**argS, Arginine--tRNA ligase, Akkermansia muciniphila**

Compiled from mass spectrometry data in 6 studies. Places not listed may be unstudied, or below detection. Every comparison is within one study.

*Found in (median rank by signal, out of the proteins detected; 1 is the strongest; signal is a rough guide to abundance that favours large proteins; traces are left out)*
  cultured cells | #420 of 1400 (4 studies, 220 to 650)
  feces (Mus musculus with Bacteroides caecimuris with Akkermansia muciniphila) | #2400 of 3900 (1 study)

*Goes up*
  feces of gnotobiotic mice colonized with Bacteroides caecimuris; added Akkermansia muciniphila vs Bacteroides caecimuris alone, in Hsp60-deleted mice: quantified only in Hsp60 deletion, +Akkermansia (n=6)

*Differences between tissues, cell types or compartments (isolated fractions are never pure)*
  secreted fractions of Akkermansia muciniphila culture medium; extracellular vesicles vs EV-free supernatant: 9.4x lower (n=3)